## CELE_K07C5.2 – NADP-dependent oxidoreductase domain-containing protein in Caenorhabditis elegans

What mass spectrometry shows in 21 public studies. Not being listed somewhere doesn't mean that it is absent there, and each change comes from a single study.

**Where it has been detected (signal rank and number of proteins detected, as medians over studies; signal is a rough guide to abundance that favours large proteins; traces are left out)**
- dauer larva — rank 980 of 3100 (1 study)
- whole animal — rank 1400 of 4700 (4 studies, 1100 to 2000)
- whole organism — rank 1500 of 4100 (6 studies, 1100 to 2000)
- larva — rank 1500 of 3300 (1 study)
- embryo — rank 1200 of 1900 (1 study)
- young adult — rank 2100 of 5200 (2 studies, 1900 to 2200)
- whole body — rank 2300 of 5100 (4 studies, 2000 to 3100)

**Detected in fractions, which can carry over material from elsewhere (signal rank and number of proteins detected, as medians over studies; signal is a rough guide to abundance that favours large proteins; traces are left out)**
- whole-animal lysate, insoluble fraction — rank 510 of 2700 (1 study)
- whole animal, insoluble fraction — rank 920 of 3900 (1 study)
- whole-animal lysate, soluble fraction — rank 1100 of 4000 (1 study)

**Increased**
- single whole adult Caenorhabditis elegans worms; adult day 10 vs adult day 1: 2.1x (n=10)
- single whole adult Caenorhabditis elegans worms; adult day 5 vs adult day 1: 1.5x (n=11)
- whole adult Caenorhabditis elegans worms fed E. coli HT115; adult day 12 vs adult day 2, both control RNAi: 1.6x (n=5)

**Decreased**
- whole daf-2(e1370) mutant Caenorhabditis elegans larvae; L3 larvae (exiting dauer) vs dauer larvae: 2.8x (n=3)
- soluble fraction of lysate from non-synchronized hsp-17 deletion Caenorhabditis elegans heated at 37 °C; added Sip1 vs no added chaperone: 1.9x (n=4)